Title: STMN1, Stathmin, Sus scrofa [Q6DUB7]

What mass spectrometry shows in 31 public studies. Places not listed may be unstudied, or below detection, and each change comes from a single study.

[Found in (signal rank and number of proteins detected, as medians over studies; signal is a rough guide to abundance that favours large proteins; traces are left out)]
- cerebral cortex: rank 150 of 4600 (1 study)
- endometrium: rank 240 of 5100 (1 study)
- WSL cells: rank 190 of 3300 (2 studies, 140 to 250)
- skeletal muscle: rank 130 of 780 (1 study)
- pancreatic ductal organoids: rank 440 of 8300 (1 study)
- peripheral blood mononuclear cells: rank 260 of 2800 (1 study)
- oocytes: rank 230 of 1700 (1 study)
- caudate nucleus: rank 440 of 5100 (1 study)
- jejunum (Sus scrofa domesticus with Porcine epidemic diarrhea virus): rank 250 of 1300 (1 study)
- monocyte-derived macrophages: rank 100 of 170 (1 study)
- airway leukocytes: rank 420 of 2400 (1 study)
- monocyte-derived macrophages (Sus scrofa with Suid alphaherpesvirus 1): rank 120 of 200 (1 study)
- adenohypophysis: rank 460 of 2600 (1 study)
- pancreas: rank 780 of 6500 (2 studies, 460 to 1100)
- monocyte-derived macrophages (Sus scrofa with African swine fever virus): rank 170 of 270 (1 study)
- muscle satellite cells: rank 540 of 2700 (1 study)
- granulosa cells: rank 680 of 3700 (2 studies, 360 to 1000)
- jejunum: rank 420 of 1300 (1 study)
- heart left ventricle: rank 710 of 3500 (1 study)
- anterior pituitary cells: rank 1000 of 6400 (1 study)
- longissimus dorsi muscle: rank 900 of 5100 (1 study)
- left ventricle: rank 920 of 5000 (1 study)
- right ventricle: rank 930 of 5000 (1 study)
- liver: rank 1100 of 5600 (1 study)
- left atrium: rank 1100 of 5200 (1 study)
- right atrium: rank 1200 of 5200 (1 study)
- fermented sausage (Sus scrofa with Lactococcus lactis): rank 980 of 1900 (1 study)
- ileum: rank 1300 of 3300 (1 study)
- lung upper lobe: rank 1300 of 2900 (1 study)
- IPEC-J2 cells (Sus scrofa with Salmonella enterica): rank 1100 of 2100 (1 study)
- lung: rank 1700 of 4600 (1 study)
- skeletal muscle (thigh): rank 1100 of 1700 (1 study)
- lung: rank 1700 of 4200 (2 studies, 1100 to 2300)
- IPEC-J2 cells: rank 1200 of 2000 (1 study)
- duodenum: rank 1600 of 3500 (1 study)
- lung lower lobe: rank 1500 of 3200 (1 study)
- proximal colon: rank 1600 of 3500 (1 study)
- skeletal muscle (upper arm): rank 1100 of 1600 (1 study)
- distal colon: rank 1600 of 3200 (1 study)
- skeletal muscle: rank 1400 of 2600 (2 studies, 1300 to 1600)
- stomach pylorus: rank 1600 of 3000 (1 study)
- stomach fundus: rank 1600 of 2400 (1 study)
- jejunum: rank 2400 of 3500 (1 study)

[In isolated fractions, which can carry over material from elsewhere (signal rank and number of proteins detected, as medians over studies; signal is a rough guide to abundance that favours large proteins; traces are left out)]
- seminal plasma, extracellular vesicles: rank 410 of 1700 (1 study)

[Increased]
- PEDV infection vs uninfected control [jejunum of 7-day-old piglets]: 1.9x (n=7)

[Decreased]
- differentiated vs proliferating, DMD [satellite cells isolated from skeletal muscle of 3-day-old pigs and expanded in culture]: 2.3x (n=4)